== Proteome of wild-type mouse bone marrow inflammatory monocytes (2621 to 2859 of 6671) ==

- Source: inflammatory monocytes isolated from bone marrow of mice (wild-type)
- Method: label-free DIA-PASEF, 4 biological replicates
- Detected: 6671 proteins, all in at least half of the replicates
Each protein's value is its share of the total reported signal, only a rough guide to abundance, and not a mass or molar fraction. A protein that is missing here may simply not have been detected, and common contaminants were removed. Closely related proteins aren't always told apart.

Trmt6 [Q8CE96]: 62 ppm; Bcl10 [Q9Z0H7]: 62 ppm; Rfc5 [Q9D0F6]: 62 ppm; Pmf1 [Q9CPV5]: 62 ppm; Tgfbi [P82198]: 62 ppm; Lig3 [P97386]: 62 ppm; Ccnl2 [Q9JJA7]: 62 ppm; Arhgap25 [Q8BYW1]: 62 ppm; Sel1l [Q9Z2G6]: 62 ppm; Phf6 [Q9D4J7]: 62 ppm; Heatr3 [Q8BQM4]: 62 ppm; Adnp2 [Q8CHC8]: 62 ppm; Nkiras2 [Q9CR56]: 62 ppm; Copz1 [P61924]: 62 ppm; Pros1 [Q08761]: 62 ppm; Rsbn1l [D3Z0K6]: 62 ppm; Dolpp1 [Q9JMF7]: 61 ppm; Pold3 [Q9EQ28]: 61 ppm; Kif20b [Q80WE4]: 61 ppm; Siglec1 [Q62230]: 61 ppm; Trip11 [E9Q512]: 61 ppm; Map4k4 [A0A0A6YWR8]: 61 ppm; Scamp1 [Q8K021]: 61 ppm.
Ncapd3 [Q6ZQK0]: 61 ppm; Ltb4r [O88855]: 61 ppm; Lpxn [Q99N69]: 61 ppm; Usp34 [Q6ZQ93]: 61 ppm; Chtop [Q9CY57]: 61 ppm; Mrps7 [Q80X85]: 61 ppm; Ints2 [Q80UK8]: 61 ppm; Agfg1 [Q8K2K6]: 61 ppm; Prrc2a [Q7TSC1]: 61 ppm; Skic2 [Q6NZR5]: 61 ppm; Washc2 [Q6PGL7]: 61 ppm; Rtf1 [A2AQ19]: 61 ppm; Rin3 [P59729]: 61 ppm; Mrpl41 [Q9CQN7]: 61 ppm; Clpp [O88696]: 61 ppm; Tma7 [Q8K003]: 61 ppm; Tmem222 [Q8BVA2]: 61 ppm; Racgap1 [Q9WVM1]: 61 ppm; Ubqln1 [Q8R317]: 61 ppm; Dcaf7 [P61963]: 61 ppm; Myh11 [O08638]: 61 ppm; Map3k7 [Q923A8]: 61 ppm; Ppp1r11 [A5A4Y9]: 61 ppm.
Ppil4 [Q9CXG3]: 61 ppm; Washc5 [Q8C2E7]: 61 ppm; Anapc2 [Q8BZQ7]: 61 ppm; Lpcat1 [Q3TFD2]: 61 ppm; Fig4 [Q91WF7]: 61 ppm; Wdr76 [A6PWY4]: 61 ppm; Mettl18 [Q9CZ09]: 61 ppm; Araf [P04627]: 61 ppm; Slc25a46 [Q9CQS4]: 61 ppm; Ca2 [P00920]: 61 ppm; Sike1 [Q9CPR7]: 61 ppm; Vps33a [Q9D2N9]: 61 ppm; Lrrfip2 [A0A0G2JEP4]: 61 ppm; Timm13 [P62075]: 61 ppm; Rexo4 [Q6PAQ4]: 60 ppm; Dis3l2 [Q8CI75]: 60 ppm; Nup214 [Q80U93]: 60 ppm; Uqcc2 [Q9CQY6]: 60 ppm; Usp4 [P35123]: 60 ppm; Akt1 [P31750]: 60 ppm; Gripap1 [Q8VD04]: 60 ppm; Nudt9 [Q8BVU5]: 60 ppm; Tbce [Q8CIV8]: 60 ppm.
Mrpl37 [Q921S7]: 60 ppm; Gclm [O09172]: 60 ppm; Znf326 [O88291]: 60 ppm; Ralbp1 [Q62172]: 60 ppm; Ganc [Q8BVW0]: 60 ppm; Wdr91 [Q7TMQ7]: 60 ppm; Pggt1b [Q8BUY9]: 60 ppm; Leo1 [Q5XJE5]: 60 ppm; Bak1 [O08734]: 60 ppm; Pelo [Q80X73]: 60 ppm; Palm [Q9Z0P4]: 60 ppm; Cmc2 [Q8K199]: 60 ppm; Eml3 [Q8VC03]: 60 ppm; Birc5 [O70201]: 60 ppm; Pofut1 [Q91ZW2]: 60 ppm; Rbck1 [Q9WUB0]: 60 ppm; Patz1 [Q5NBY9]: 60 ppm; Bud23 [Q9CY21]: 60 ppm; Rbm48 [Q8K2X2]: 60 ppm; Ppm1f [Q8CGA0]: 60 ppm; Rrp8 [Q9DB85]: 60 ppm; Parvb [Q9ES46]: 60 ppm; Cyth1 [Q3TZ02]: 60 ppm.
Lypla1 [P97823]: 60 ppm; Tomm5 [B1AXP6]: 60 ppm; Poc1b [Q8BHD1]: 60 ppm; Krr1 [Q8BGA5]: 60 ppm; Lcmt1 [A0A0U1RNF2]: 60 ppm; Myl9 [Q9CQ19]: 60 ppm; Zbtb8os [Q505B7]: 60 ppm; 1700037H04Rik [F8WIU1]: 60 ppm; Ncstn [P57716]: 60 ppm; Raph1 [F2Z3U3]: 59 ppm; Cd93 [O89103]: 59 ppm; Ddx41 [Q91VN6]: 59 ppm; Trim12c [D3Z3L3]: 59 ppm; Rufy1 [Q8BIJ7]: 59 ppm; Stau1 [Q9Z108]: 59 ppm; Mon2 [Q80TL7]: 59 ppm; Fam91a1 [Q3UVG3]: 59 ppm; Mtx2 [O88441]: 59 ppm; Fxyd5 [P97808]: 59 ppm; Slfn9 [B1ARD6]: 59 ppm; Ctdp1 [Q7TSG2]: 59 ppm; Exog [Q8C163]: 59 ppm; Ccdc51 [Q3URS9]: 59 ppm.
Pik3c2a [Q61194]: 59 ppm; Slc35e1 [Q8CD26]: 59 ppm; Ercc6l [Q8BHK9]: 59 ppm; Selenot [P62342]: 59 ppm; Aifm1 [Q9Z0X1]: 59 ppm; Upf3b [Q3ULL6]: 59 ppm; Chkb [O55229]: 59 ppm; Dhx30 [Q99PU8]: 59 ppm; Dhx36 [Q8VHK9]: 59 ppm; Cenpv [Q9CXS4]: 59 ppm; Rpl7l1 [Q9D8M4]: 59 ppm; Rrs1 [Q9CYH6]: 59 ppm; Tex30 [Q3TUU5]: 59 ppm; Prpf18 [Q8BM39]: 59 ppm; Cmip [Q9D486]: 58 ppm; Exosc4 [Q921I9]: 58 ppm; Cnot1 [Q6ZQ08]: 58 ppm; Dennd4c [A6H8H2]: 58 ppm; Gmfg [Q9ERL7]: 58 ppm; Anapc5 [Q8BTZ4]: 58 ppm; Zfp91 [Q62511]: 58 ppm; Swi5 [A0A0A0MQ99]: 58 ppm; Sh3kbp1 [Q8R550]: 58 ppm.
Rbm43 [Q99J64]: 58 ppm; Ube2g1 [P62254]: 58 ppm; Taf5 [F8VPY2]: 58 ppm; Ttr [P07309]: 58 ppm; Aamp [J3QN89]: 58 ppm; Kpna1 [Q60960]: 58 ppm; Cstf1 [Q99LC2]: 58 ppm; Rbm15b [Q6PHZ5]: 58 ppm; Mrps12 [O35680]: 58 ppm; Med1 [Q925J9]: 58 ppm; Selenoh [Q3UQA7]: 58 ppm; Rbmxl1 [Q91VM5]: 58 ppm; Exosc9 [Q9JHI7]: 58 ppm; Reps1 [O54916]: 58 ppm; Eif4g3 [Q80XI3]: 58 ppm; Ubqln4 [Q99NB8]: 58 ppm; Gfm1 [Q8K0D5]: 58 ppm; Brcc3 [P46737]: 58 ppm; Recql5 [Q8VID5]: 58 ppm; Ubxn7 [G5E8R8]: 58 ppm; Gmppa [Q922H4]: 58 ppm; Hmgcs1 [Q8JZK9]: 58 ppm; Zmat2 [Q9CPW7]: 58 ppm.
Brpf1 [B2RRD7]: 58 ppm; Kdm2b [Q6P1G2]: 58 ppm; Gnaq [P21279]: 58 ppm; Eef2k [O08796]: 58 ppm; Mpc2 [Q9D023]: 58 ppm; Cask [O70589]: 58 ppm; Atg16l1 [Q8C0J2]: 58 ppm; Prcc [Q9EQC8]: 58 ppm; Slc44a2 [Q8BY89]: 58 ppm; Glipr1 [Q9CWG1]: 58 ppm; Nif3l1 [Q9EQ80]: 57 ppm; Akr7a2 [Q8CG76]: 57 ppm; Pcbd2 [A0A0R4J1R7]: 57 ppm; Tbl2 [Q9R099]: 57 ppm; Wdr89 [Q9D0R9]: 57 ppm; Gnpat [P98192]: 57 ppm; Rassf2 [Q8BMS9]: 57 ppm; Recql4 [A0A2R8W710]: 57 ppm; Man2c1 [Q91W89]: 57 ppm; Necap2 [Q9D1J1]: 57 ppm; Ada [P03958]: 57 ppm; Ncoa5 [Q91W39]: 57 ppm; Ube2g2 [P60605]: 57 ppm.
Pfkl [P12382]: 57 ppm; Mrpl39 [Q9JKF7]: 57 ppm; Psph [Q99LS3]: 57 ppm; Ncapg2 [Q6DFV1]: 57 ppm; Actr1b [Q8R5C5]: 57 ppm; Pdcd10 [Q8VE70]: 57 ppm; Ampd3 [O08739]: 57 ppm; Ralgapb [A2ACC6]: 57 ppm; Tle5 [P63002]: 57 ppm; Pus7l [Q8CE46]: 57 ppm; Adam15 [O88839]: 57 ppm; Nup133 [Q8R0G9]: 57 ppm; Zfr [O88532]: 57 ppm; Mrps25 [Q9D125]: 57 ppm; Sil1 [Q9EPK6]: 57 ppm; Rbfa [Q6P3B9]: 57 ppm; Tax1bp1 [Q3UKC1]: 57 ppm; Tmem87a [Q8BXN9]: 57 ppm; Sec24c [G3X972]: 57 ppm; Foxk1 [P42128]: 57 ppm; Hmg20b [Q9Z104]: 57 ppm; Cep170 [Q6A065]: 57 ppm; Ccdc88c [Q6VGS5]: 57 ppm.
Ccdc97 [Q9DBT3]: 56 ppm; Wac [Q924H7]: 56 ppm; Igbp1 [Q61249]: 56 ppm; Zeb2 [Q9R0G7]: 56 ppm; Nqo2 [Q9JI75]: 56 ppm; Nubp1 [Q9R060]: 56 ppm; Ehmt1 [Q5DW34]: 56 ppm; Sumf1 [Q8R0F3]: 56 ppm; Pitpnc1 [Q8K4R4]: 56 ppm; Crk [Q8JZR2]: 56 ppm; Mccc2 [Q3ULD5]: 56 ppm; Nipbl [Q6KCD5]: 56 ppm; Slc35a4 [A0A087WQH8]: 56 ppm; Eefsec [Q9JHW4]: 56 ppm; Mydgf [Q9CPT4]: 56 ppm; Parp2 [O88554]: 56 ppm; Ube2o [Q6ZPJ3]: 56 ppm; Klf3 [Q60980]: 56 ppm; Cyp20a1 [Q8BKE6]: 56 ppm; Yars2 [Q8BYL4]: 56 ppm; Rab5b [P61021]: 56 ppm; Ncbp2 [Q9CQ49]: 56 ppm; Pdxdc1 [A0A0R4J034]: 56 ppm.
Sypl1 [O09117]: 56 ppm; Tubb1 [A2AQ07]: 56 ppm; Nemf [Q8CCP0]: 56 ppm; Zfp36l2 [P23949]: 56 ppm; Usp39 [Q3TIX9]: 56 ppm; Sp1 [O89090]: 56 ppm; Slc4a1ap [E9PX68]: 56 ppm; Acyp1 [P56376]: 56 ppm; Csf1r [P09581]: 56 ppm.